== Guanine/hypoxanthine permease PbuG (pbuG), Bacillus subtilis ==

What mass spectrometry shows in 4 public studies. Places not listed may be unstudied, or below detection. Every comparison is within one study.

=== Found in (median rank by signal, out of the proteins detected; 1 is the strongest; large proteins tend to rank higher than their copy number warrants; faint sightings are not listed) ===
• cultured cells	#800 of 1700 (3 studies, 300 to 880)

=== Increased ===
• Bacillus subtilis 168 cells grown in LB; ymcA deletion vs wild type, late exponential phase: 1.7× (n=4)

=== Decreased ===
• crude membrane fraction of Bacillus subtilis 168 carrying pRAG3::isaA grown in LB medium; subtilin-induced IsaA production (2 h) vs non-induced: quantified only in non-induced (n=3)
• Bacillus subtilis PY79 wild-type cells; 3% ethanol (60 min) vs untreated: 2.6× (n=3)
• Bacillus subtilis PY79 cells with clean deletion of rsbRA-rsbS and all other stressosome components; 3% ethanol (60 min) vs untreated, in stressosome deletion strain: 2.4× (n=3)
• Bacillus subtilis PY79 cells with stop codons in rsbRA and rsbS and deletion of other stressosome components; 3% ethanol (60 min) vs untreated, in rsbRA/rsbS stop-codon strain: 1.6× (n=3)
• Bacillus subtilis cultures grown in LB medium at 37 °C; 30 min at 54 °C vs before heat shock, wild type: 2× (n=3)
• Bacillus subtilis cultures grown in LB medium at 37 °C; 60 min at 54 °C vs before heat shock, wild type: 2.6× (n=3)